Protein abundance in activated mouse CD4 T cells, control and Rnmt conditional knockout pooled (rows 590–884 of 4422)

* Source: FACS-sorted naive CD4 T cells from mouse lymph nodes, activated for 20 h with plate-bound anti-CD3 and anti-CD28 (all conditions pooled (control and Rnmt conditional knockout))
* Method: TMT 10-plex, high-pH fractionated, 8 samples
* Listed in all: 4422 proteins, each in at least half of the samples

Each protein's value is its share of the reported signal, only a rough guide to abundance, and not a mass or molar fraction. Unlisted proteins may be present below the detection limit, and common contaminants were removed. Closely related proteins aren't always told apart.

Ras-related protein Rab-5C (Rab5c) [P35278]: 0.041%; Heterogeneous nuclear ribonucleoprotein A0 (Hnrnpa0) [Q9CX86]: 0.041%; Sp110 nuclear body protein (Sp110) [Q8BVK9]: 0.041%; GTPase-activating protein and VPS9 domain-containing protein 1 (Gapvd1) [Q6PAR5]: 0.041%; Nuclear RNA export factor 1 (Nxf1) [Q99JX7]: 0.041%; Nardilysin (Nrdc) [Q8BHG1]: 0.041%; Isocitrate dehydrogenase [NAD] subunit alpha, mitochondrial (Idh3a) [Q9D6R2]: 0.041%; ATP-dependent RNA helicase DHX30 (Dhx30) [Q99PU8]: 0.041%; Splicing factor U2AF 35 kDa subunit (U2af1) [Q9D883]: 0.041%; Dihydrolipoyllysine-residue succinyltransferase component of 2-oxoglutarate dehydrogenase complex, mitochondrial (Dlst) [Q9D2G2]: 0.041%; Trifunctional enzyme subunit beta, mitochondrial (Hadhb) [Q99JY0]: 0.041%; Copine-1 (Cpne1) [Q8C166]: 0.041%; Solute carrier family 25 member 3 (Slc25a3) [Q8VEM8]: 0.041%; DNA repair protein RAD50 (Rad50) [P70388]: 0.041%; Lupus La protein homolog (Ssb) [P32067]: 0.041%; Phenylalanine--tRNA ligase alpha subunit (Farsa) [Q8C0C7]: 0.041%; Pericentrin (Pcnt) [P48725]: 0.041%; Gem-associated protein 5 (Gemin5) [Q8BX17]: 0.041%; Large ribosomal subunit protein eL14 (Rpl14) [Q9CR57]: 0.04%; DNA repair nuclease/redox regulator APEX1 (Apex1) [P28352]: 0.04%; Cleavage stimulation factor subunit 1 (Cstf1) [Q99LC2]: 0.04%; Ubiquitin carboxyl-terminal hydrolase 47 (Usp47) [Q8BY87]: 0.04%; Ribosome production factor 2 homolog (Rpf2) [Q9JJ80]: 0.04%; Nucleoside diphosphate kinase B (Nme2/Nme1) [Q01768]: 0.04%; Cyclin-G-associated kinase (Gak) [Q99KY4]: 0.04%; Programmed cell death 6-interacting protein (Pdcd6ip) [Q9WU78]: 0.04%; Mitotic spindle assembly checkpoint protein MAD1 (Mad1l1) [Q9WTX8]: 0.04%; NADH dehydrogenase [ubiquinone] flavoprotein 1, mitochondrial (Ndufv1) [Q91YT0]: 0.04%.
Cytosol aminopeptidase (Lap3) [Q9CPY7]: 0.04%; Zinc finger protein 593 (Znf593) [Q9DB42]: 0.04%; Transcription initiation factor IIB (Gtf2b) [P62915]: 0.04%; Thimet oligopeptidase (Thop1) [Q8C1A5]: 0.04%; 4-trimethylaminobutyraldehyde dehydrogenase (Aldh9a1) [Q9JLJ2]: 0.04%; Protein scribble homolog (Scrib) [Q80U72]: 0.04%; Mitochondrial import inner membrane translocase subunit TIM44 (Timm44) [O35857]: 0.04%; Protein-tyrosine kinase 2-beta (Ptk2b) [Q9QVP9]: 0.04%; Telomere-associated protein RIF1 (Rif1) [Q6PR54]: 0.04%; Nucleolar protein 6 (Nol6) [Q8R5K4]: 0.04%; Protein disulfide-isomerase (P4hb) [P09103]: 0.04%; Vacuolar protein sorting-associated protein 4B (Vps4b) [P46467]: 0.04%; ATP-dependent RNA helicase DDX1 (Ddx1) [Q91VR5]: 0.04%; Calpain-2 catalytic subunit (Capn2) [O08529]: 0.04%; Nucleobindin-1 (Nucb1) [Q02819]: 0.04%; Tropomyosin alpha-4 chain (Tpm4) [Q6IRU2]: 0.04%; 3'-5' exoribonuclease HELZ2 (Helz2) [E9QAM5]: 0.04%; Eukaryotic translation initiation factor 3 subunit F (Eif3f) [Q9DCH4]: 0.04%; Nascent polypeptide-associated complex subunit alpha (Naca) [Q60817]: 0.039%; Lymphocyte cytosolic protein 2 (Lcp2) [Q60787]: 0.039%; SERPINE1 mRNA-binding protein 1 (Serbp1) [Q9CY58]: 0.039%; Proline-serine-threonine phosphatase-interacting protein 1 (Pstpip1) [P97814]: 0.039%; Nucleosome assembly protein 1-like 1 (Nap1l1) [P28656]: 0.039%; UBX domain-containing protein 1 (Ubxn1) [Q922Y1]: 0.039%; ADP-ribosylhydrolase ARH3 (Adprs) [Q8CG72]: 0.039%; Probable rRNA-processing protein EBP2 (Ebna1bp2) [Q9D903]: 0.039%; Msx2-interacting protein (Spen) [Q62504]: 0.039%; U1 small nuclear ribonucleoprotein A (Snrpa) [Q62189]: 0.039%.
Acylamino-acid-releasing enzyme (Apeh) [Q8R146]: 0.039%; pre-rRNA 2'-O-ribose RNA methyltransferase FTSJ3 (Ftsj3) [Q9DBE9]: 0.039%; Signal peptide peptidase (Hm13) [Q9D8V0]: 0.039%; PHD finger-like domain-containing protein 5A (Phf5a) [P83870]: 0.039%; Filamin-B (Flnb) [Q80X90]: 0.039%; WD repeat-containing protein 43 (Wdr43) [Q6ZQL4]: 0.039%; Cytochrome c oxidase subunit 4 isoform 1, mitochondrial (Cox4i1) [P19783]: 0.039%; Vesicle-fusing ATPase (Nsf) [P46460]: 0.039%; Tuftelin-interacting protein 11 (Tfip11) [Q9ERA6]: 0.039%; SNW domain-containing protein 1 (Snw1) [Q9CSN1]: 0.039%; GMP synthase [glutamine-hydrolyzing] (Gmps) [Q3THK7]: 0.039%; Band 4.1-like protein 2 (Epb41l2) [O70318]: 0.039%; Diacylglycerol kinase alpha (Dgka) [O88673]: 0.039%; Prelamin-A/C (Lmna) [P48678]: 0.039%; Cation-independent mannose-6-phosphate receptor (Igf2r) [Q07113]: 0.039%; Ubiquitin carboxyl-terminal hydrolase 24 (Usp24) [B1AY13]: 0.039%; Heterogeneous nuclear ribonucleoprotein Q (Syncrip) [Q7TMK9]: 0.039%; Myeloid cell nuclear differentiation antigen-like protein (Mndal) [D0QMC3]: 0.039%; Cytosolic non-specific dipeptidase (Cndp2) [Q9D1A2]: 0.038%; Translin (Tsn) [Q62348]: 0.038%; Actin-related protein 2/3 complex subunit 4 (Arpc4) [P59999]: 0.038%; Proteasome subunit alpha type-3 (Psma3) [O70435]: 0.038%; Xaa-Pro dipeptidase (Pepd) [Q11136]: 0.038%; Large proline-rich protein BAG6 (Bag6) [Q9Z1R2]: 0.038%; Glucose-6-phosphate isomerase (Gpi) [P06745]: 0.038%; Splicing factor 3A subunit 1 (Sf3a1) [Q8K4Z5]: 0.038%; Protein phosphatase 1 regulatory subunit 7 (Ppp1r7) [Q3UM45]: 0.038%; Extended synaptotagmin-2 (Esyt2) [Q3TZZ7]: 0.038%.
Zinc phosphodiesterase ELAC protein 2 (Elac2) [Q80Y81]: 0.038%; Eukaryotic translation initiation factor 4 gamma 3 (Eif4g3) [Q80XI3]: 0.038%; Propionyl-CoA carboxylase alpha chain, mitochondrial (Pcca) [Q91ZA3]: 0.038%; Dolichyl-diphosphooligosaccharide--protein glycosyltransferase subunit 2 (Rpn2) [Q9DBG6]: 0.038%; Large ribosomal subunit protein uL14 (Rpl23) [P62830]: 0.038%; Protein unc-45 homolog A (Unc45a) [Q99KD5]: 0.038%; Importin subunit alpha-5 (Kpna1) [Q60960]: 0.038%; Proteasome subunit beta type-6 (Psmb6) [Q60692]: 0.038%; Large ribosomal subunit protein uL1 (Rpl10a) [P53026]: 0.037%; Dynamin-like GTPase OPA1, mitochondrial (Opa1) [P58281]: 0.037%; Peptidyl-prolyl cis-trans isomerase-like 4 (Ppil4) [Q9CXG3]: 0.037%; Septin-2 (Septin2) [P42208]: 0.037%; WD repeat-containing protein 46 (Wdr46) [Q9Z0H1]: 0.037%; Guanine nucleotide-binding protein G(i) subunit alpha-2 (Gnai2) [P08752]: 0.037%; Small nuclear ribonucleoprotein Sm D2 (Snrpd2) [P62317]: 0.037%; Nuclear pore complex protein Nup107 (Nup107) [Q8BH74]: 0.037%; Cation-dependent mannose-6-phosphate receptor (M6pr) [P24668]: 0.037%; Nucleolar pre-ribosomal-associated protein 1 (Urb1) [Q571H0]: 0.037%; Serine/threonine-protein phosphatase 6 regulatory ankyrin repeat subunit B (Ankrd44) [B2RXR6]: 0.037%; ARF GTPase-activating protein GIT2 (Git2) [Q9JLQ2]: 0.037%; Serine/threonine-protein phosphatase 6 regulatory subunit 1 (Ppp6r1) [Q7TSI3]: 0.037%; DNA-directed RNA polymerase I subunit RPA1 (Polr1a) [O35134]: 0.037%; Vacuolar protein-sorting-associated protein 36 (Vps36) [Q91XD6]: 0.037%; Protein Hook homolog 3 (Hook3) [Q8BUK6]: 0.037%; Eukaryotic translation initiation factor 4 gamma 2 (Eif4g2) [Q62448]: 0.037%; Ribosomal biogenesis protein LAS1L (Las1l) [A2BE28]: 0.037%; Rootletin (Crocc) [Q8CJ40]: 0.037%; ADP-ribosylation factor GTPase-activating protein 2 (Arfgap2) [Q99K28]: 0.037%.
cAMP-dependent protein kinase type I-alpha regulatory subunit (Prkar1a) [Q9DBC7]: 0.037%; E3 ubiquitin-protein ligase CBL-B (Cblb) [Q3TTA7]: 0.037%; Transcription factor p65 (Rela) [Q04207]: 0.036%; Small ribosomal subunit protein uS5 (Rps2) [P25444]: 0.036%; Proteasome subunit alpha type-5 (Psma5) [Q9Z2U1]: 0.036%; Serine/threonine-protein phosphatase 5 (Ppp5c) [Q60676]: 0.036%; Early endosome antigen 1 (Eea1) [Q8BL66]: 0.036%; UDP-glucose:glycoprotein glucosyltransferase 1 (Uggt1) [Q6P5E4]: 0.036%; Exportin-2 (Cse1l) [Q9ERK4]: 0.036%; T-complex protein 1 subunit zeta (Cct6a) [P80317]: 0.036%; Probable ATP-dependent RNA helicase DDX10 (Ddx10) [Q80Y44]: 0.036%; Mitochondrial 2-oxoglutarate/malate carrier protein (Slc25a11) [Q9CR62]: 0.036%; Isocitrate dehydrogenase [NADP], mitochondrial (Idh2) [P54071]: 0.036%; Acidic leucine-rich nuclear phosphoprotein 32 family member B (Anp32b) [Q9EST5]: 0.036%; Pre-mRNA-processing factor 19 (Prpf19) [Q99KP6]: 0.036%; Elongator complex protein 1 (Elp1) [Q7TT37]: 0.036%; Exportin-5 (Xpo5) [Q924C1]: 0.036%; Cohesin subunit SA-1 (Stag1) [Q9D3E6]: 0.036%; Bcl-2-associated transcription factor 1 (Bclaf1) [Q8K019]: 0.036%; Succinate--CoA ligase [GDP-forming] subunit beta, mitochondrial (Suclg2) [Q9Z2I8]: 0.036%; Inositol hexakisphosphate and diphosphoinositol-pentakisphosphate kinase 2 (Ppip5k2) [Q6ZQB6]: 0.036%; Ubiquitin carboxyl-terminal hydrolase 4 (Usp4) [P35123]: 0.036%; Cleavage and polyadenylation specificity factor subunit 2 (Cpsf2) [O35218]: 0.036%; EH domain-containing protein 3 (Ehd3) [Q9QXY6]: 0.036%; U3 small nucleolar RNA-associated protein 25 homolog (Utp25) [Q8BTT6]: 0.036%; Fragile X messenger ribonucleoprotein 1 (Fmr1) [P35922]: 0.036%; Nipped-B-like protein (Nipbl) [Q6KCD5]: 0.036%; ATP-dependent 6-phosphofructokinase, platelet type (Pfkp) [Q9WUA3]: 0.036%.
Bystin (Bysl) [O54825]: 0.036%; Large ribosomal subunit protein eL31 (Rpl31) [P62900]: 0.035%; Eukaryotic translation initiation factor 6 (Eif6) [O55135]: 0.035%; Heterogeneous nuclear ribonucleoprotein U-like protein 1 (Hnrnpul1) [Q8VDM6]: 0.035%; RNA-binding protein 12 (Rbm12) [Q8R4X3]: 0.035%; Leucine-rich repeat-containing protein 59 (Lrrc59) [Q922Q8]: 0.035%; Glutamine--fructose-6-phosphate aminotransferase [isomerizing] 1 (Gfpt1) [P47856]: 0.035%; Small nuclear ribonucleoprotein G (Snrpg) [P62309]: 0.035%; Ribosome biogenesis regulatory protein homolog (Rrs1) [Q9CYH6]: 0.035%; DnaJ homolog subfamily C member 2 (Dnajc2) [P54103]: 0.035%; Sideroflexin-1 (Sfxn1) [Q99JR1]: 0.035%; Phenylalanine--tRNA ligase beta subunit (Farsb) [Q9WUA2]: 0.035%; U4/U6 small nuclear ribonucleoprotein Prp4 (Prpf4) [Q9DAW6]: 0.035%; Elongator complex protein 3 (Elp3) [Q9CZX0]: 0.035%; Rab GDP dissociation inhibitor alpha (Gdi1) [P50396]: 0.035%; Guanine nucleotide-binding protein G(s) subunit alpha isoforms short (Gnas) [P63094]: 0.035%; CAP-Gly domain-containing linker protein 1 (Clip1) [Q922J3]: 0.035%; BOS complex subunit NOMO1 (Nomo1) [Q6GQT9]: 0.035%; Cytokine-like nuclear factor N-PAC (Glyr1) [Q922P9]: 0.035%; Transketolase (Tkt) [P40142]: 0.035%; H/ACA ribonucleoprotein complex subunit DKC1 (Dkc1) [Q9ESX5]: 0.035%; Exportin-7 (Xpo7) [Q9EPK7]: 0.035%; Uroporphyrinogen decarboxylase (Urod) [P70697]: 0.035%; Switch-associated protein 70 (Swap70) [Q6A028]: 0.035%; Transcription elongation factor A protein 1 (Tcea1) [P10711]: 0.035%; Tyrosine-protein kinase CSK (Csk) [P41241]: 0.034%; Kelch domain-containing protein 4 (Klhdc4) [Q921I2]: 0.034%; THO complex subunit 2 (Thoc2) [B1AZI6]: 0.034%.
Large ribosomal subunit protein eL20 (Rpl18a) [P62717]: 0.034%; Adenylyltransferase and sulfurtransferase MOCS3 (Mocs3) [A2BDX3]: 0.034%; Vesicle-trafficking protein SEC22b (Sec22b) [O08547]: 0.034%; Cytochrome b-c1 complex subunit Rieske, mitochondrial (Uqcrfs1) [Q9CR68]: 0.034%; MYG1 exonuclease (Myg1) [Q9JK81]: 0.034%; Exosome complex component MTR3 (Exosc6) [Q8BTW3]: 0.034%; Mitochondrial-processing peptidase subunit alpha (Pmpca) [Q9DC61]: 0.034%; Phosphatidylinositol-3-phosphatase SAC1 (Sacm1l) [Q9EP69]: 0.034%; Nucleolar complex protein 2 homolog (Noc2l) [Q9WV70]: 0.034%; Zinc finger CCCH domain-containing protein 15 (Zc3h15) [Q3TIV5]: 0.034%; Transport and Golgi organization protein 1 homolog (Mia3) [Q8BI84]: 0.034%; Polypyrimidine tract-binding protein 3 (Ptbp3) [Q8BHD7]: 0.034%; NIF3-like protein 1 (Nif3l1) [Q9EQ80]: 0.034%; Thioredoxin-like protein 1 (Txnl1) [Q8CDN6]: 0.034%; Small ribosomal subunit protein uS2 (Rpsa) [P14206]: 0.034%; SAM and SH3 domain-containing protein 3 (Sash3) [Q8K352]: 0.034%; Serine/arginine-rich splicing factor 5 (Srsf5) [O35326]: 0.034%; Transcriptional regulator ATRX (Atrx) [Q61687]: 0.034%; LEM domain-containing protein 2 (Lemd2) [Q6DVA0]: 0.034%; SUMO-activating enzyme subunit 1 (Sae1) [Q9R1T2]: 0.034%; Diphthine methyl ester synthase (Dph5) [Q9CWQ0]: 0.034%; NADPH:adrenodoxin oxidoreductase, mitochondrial (Fdxr) [Q61578]: 0.034%; Ubiquitin carboxyl-terminal hydrolase 14 (Usp14) [Q9JMA1]: 0.033%; RuvB-like 1 (Ruvbl1) [P60122]: 0.033%; Biorientation of chromosomes in cell division protein 1-like 1 (Bod1l) [E9Q6J5]: 0.033%; Tubulin--tyrosine ligase-like protein 12 (Ttll12) [Q3UDE2]: 0.033%; Splicing factor 45 (Rbm17) [Q8JZX4]: 0.033%; Large ribosomal subunit protein uL15 (Rpl27a) [P14115]: 0.033%.
Nuclear pore complex protein Nup160 (Nup160) [Q9Z0W3]: 0.033%; Vasodilator-stimulated phosphoprotein (Vasp) [P70460]: 0.033%; ADP-ribosylation factor 5 (Arf5) [P84084]: 0.033%; Peptidyl-prolyl cis-trans isomerase FKBP5 (Fkbp5) [Q64378]: 0.033%; BRISC and BRCA1-A complex member 2 (Babam2) [Q8K3W0]: 0.033%; 3-ketoacyl-CoA thiolase, mitochondrial (Acaa2) [Q8BWT1]: 0.033%; Mitochondrial import inner membrane translocase subunit TIM50 (Timm50) [Q9D880]: 0.033%; ATP-binding cassette sub-family F member 3 (Abcf3) [Q8K268]: 0.033%; Argininosuccinate lyase (Asl) [Q91YI0]: 0.033%; Biliverdin reductase A (Blvra) [Q9CY64]: 0.033%; AMP deaminase 2 (Ampd2) [Q9DBT5]: 0.033%; Tubulin-folding cofactor B (Tbcb) [Q9D1E6]: 0.033%; Endoplasmic reticulum transmembrane helix translocase (Atp13a1) [Q9EPE9]: 0.033%; ATP-dependent RNA helicase DDX18 (Ddx18) [Q8K363]: 0.033%; Small nuclear ribonucleoprotein-associated protein B (Snrpb/Snrpn) [P27048]: 0.033%; GRIP1-associated protein 1 (Gripap1) [Q8VD04]: 0.033%; Protein LSM14 homolog A (Lsm14a) [Q8K2F8]: 0.033%; Creatine kinase B-type (Ckb) [Q04447]: 0.033%; Receptor-interacting serine/threonine-protein kinase 1 (Ripk1) [Q60855]: 0.033%; Arf-GAP with GTPase, ANK repeat and PH domain-containing protein 2 (Agap2) [Q3UHD9]: 0.033%; Carbonyl reductase [NADPH] 1 (Cbr1) [P48758]: 0.033%; U3 small nucleolar RNA-associated protein 14 homolog A (Utp14a) [Q640M1]: 0.033%; Inosine-5'-monophosphate dehydrogenase 1 (Impdh1) [P50096]: 0.032%; Hematopoietic lineage cell-specific protein (Hcls1) [P49710]: 0.032%; Proto-oncogene vav (Vav1) [P27870]: 0.032%; Heat shock 70 kDa protein 14 (Hspa14) [Q99M31]: 0.032%; RNA-binding protein FUS (Fus) [P56959]: 0.032%; Ran-binding protein 3 (Ranbp3) [Q9CT10]: 0.032%.
GEM-interacting protein (Gmip) [Q6PGG2]: 0.032%; Importin subunit alpha-1 (Kpna2) [P52293]: 0.032%; Methylcrotonoyl-CoA carboxylase subunit alpha, mitochondrial (Mccc1) [Q99MR8]: 0.032%; Aldo-keto reductase family 1 member B1 (Akr1b1) [P45376]: 0.032%; Mitochondrial proton/calcium exchanger protein (Letm1) [Q9Z2I0]: 0.032%; Nuclear pore complex protein Nup133 (Nup133) [Q8R0G9]: 0.032%; Cerebral cavernous malformations protein 2 homolog (Ccm2) [Q8K2Y9]: 0.032%; Major vault protein (Mvp) [Q9EQK5]: 0.032%; Coiled-coil domain-containing protein 9 (Ccdc9) [Q8VC31]: 0.032%; Serine/threonine-protein phosphatase PP1-beta catalytic subunit (Ppp1cb) [P62141]: 0.032%; Transformer-2 protein homolog alpha (Tra2a) [Q6PFR5]: 0.032%; S-methyl-5'-thioadenosine phosphorylase (Mtap) [Q9CQ65]: 0.032%; Actin-related protein 2/3 complex subunit 1B (Arpc1b) [Q9WV32]: 0.032%; Paraspeckle component 1 (Pspc1) [Q8R326]: 0.032%; 1-phosphatidylinositol 4,5-bisphosphate phosphodiesterase gamma-1 (Plcg1) [Q62077]: 0.032%; Serine/threonine-protein phosphatase PGAM5, mitochondrial (Pgam5) [Q8BX10]: 0.032%; Probable ribonuclease ZC3H12D (Zc3h12d) [Q8BIY3]: 0.032%; Large subunit GTPase 1 homolog (Lsg1) [Q3UM18]: 0.032%; Mitochondrial import receptor subunit TOM34 (Tomm34) [Q9CYG7]: 0.032%; Serine hydroxymethyltransferase, cytosolic (Shmt1) [P50431]: 0.032%; E3 ubiquitin-protein ligase MYCBP2 (Mycbp2) [Q7TPH6]: 0.032%; Endophilin-A2 (Sh3gl1) [Q62419]: 0.032%; Inosine-5'-monophosphate dehydrogenase 2 (Impdh2) [P24547]: 0.032%; Mitogen-activated protein kinase 1 (Mapk1) [P63085]: 0.032%; Tubulin beta-4B chain (Tubb4b/Tubb4a) [P68372]: 0.032%; Holocytochrome c-type synthase (Hccs) [P53702]: 0.031%; Nuclear pore complex protein Nup88 (Nup88) [Q8CEC0]: 0.031%; Phostensin (Ppp1r18) [Q8BQ30]: 0.031%.
RNA-binding protein PNO1 (Pno1) [Q9CPS7]: 0.031%; Small ribosomal subunit protein eS7 (Rps7) [P62082]: 0.031%; Induced myeloid leukemia cell differentiation protein Mcl-1 homolog (Mcl1) [P97287]: 0.031%; Serine/arginine-rich splicing factor 3 (Srsf3) [P84104]: 0.031%; Cullin-4A (Cul4a) [Q3TCH7]: 0.031%; Inhibitor of nuclear factor kappa-B kinase subunit beta (Ikbkb) [O88351]: 0.031%; Cyclin-dependent kinase 11B (Cdk11b) [P24788]: 0.031%; Ras-related protein Rab-1B (Rab1b/Rab1a) [Q9D1G1]: 0.031%; Eukaryotic peptide chain release factor subunit 1 (Etf1) [Q8BWY3]: 0.031%; Glutathione S-transferase P 1 (Gstp1/Gstp2) [P19157]: 0.031%; Beta-adrenergic receptor kinase 1 (Grk2) [Q99MK8]: 0.031%; Unconventional myosin-IXb (Myo9b) [Q9QY06]: 0.031%; Probable ATP-dependent RNA helicase DDX56 (Ddx56) [Q9D0R4]: 0.031%; Heat shock 70 kDa protein 4L (Hspa4l) [P48722]: 0.031%; Electron transfer flavoprotein subunit alpha, mitochondrial (Etfa) [Q99LC5]: 0.031%; Ran GTPase-activating protein 1 (Rangap1) [P46061]: 0.031%; Leukosialin (Spn) [P15702]: 0.031%; Splicing regulator SDE2 (Sde2) [Q8K1J5]: 0.031%; Voltage-gated potassium channel subunit beta-2 (Kcnab2) [P62482]: 0.031%; Polymerase delta-interacting protein 3 (Poldip3) [Q8BG81]: 0.031%; Probable ATP-dependent RNA helicase DDX41 (Ddx41) [Q91VN6]: 0.031%; Type II inositol 1,4,5-trisphosphate 5-phosphatase (Inpp5b) [Q8K337]: 0.031%; Transformation/transcription domain-associated protein (Trrap) [Q80YV3]: 0.031%; RNA-binding protein 27 (Rbm27) [Q5SFM8]: 0.031%; WD repeat-containing protein 74 (Wdr74) [Q8VCG3]: 0.031%; pre-mRNA 3' end processing protein WDR33 (Wdr33) [Q8K4P0]: 0.031%; Purine nucleoside phosphorylase (Pnp) [P23492]: 0.031%; Ribose-phosphate pyrophosphokinase 1 (Prps1) [Q9D7G0]: 0.031%.
eIF5-mimic protein 2 (Bzw1) [Q9CQC6]: 0.03%; Septin-11 (Septin11) [Q8C1B7]: 0.03%; SWI/SNF-related matrix-associated actin-dependent regulator of chromatin subfamily E member 1 (Smarce1) [O54941]: 0.03%; Pre-mRNA-splicing factor CWC22 homolog (Cwc22) [Q8C5N3]: 0.03%; Inositol 1,4,5-triphosphate receptor associated 2 (Irag2) [Q60664]: 0.03%; Histone-lysine N-methyltransferase SETD2 (Setd2) [E9Q5F9]: 0.03%; Structural maintenance of chromosomes protein 2 (Smc2) [Q8CG48]: 0.03%; Cytohesin-1 (Cyth1) [Q9QX11]: 0.03%; Probable ATP-dependent RNA helicase DDX47 (Ddx47) [Q9CWX9]: 0.03%; N-alpha-acetyltransferase 25, NatB auxiliary subunit (Naa25) [Q8BWZ3]: 0.03%; Rab3 GTPase-activating protein catalytic subunit (Rab3gap1) [Q80UJ7]: 0.03%; Syntaxin-binding protein 3 (Stxbp3) [Q60770]: 0.03%; Bridging integrator 2 (Bin2) [D3Z6Q9]: 0.03%; Cell division cycle-associated protein 7 (Cdca7) [Q9D0M2]: 0.03%; Twinfilin-2 (Twf2) [Q9Z0P5]: 0.03%.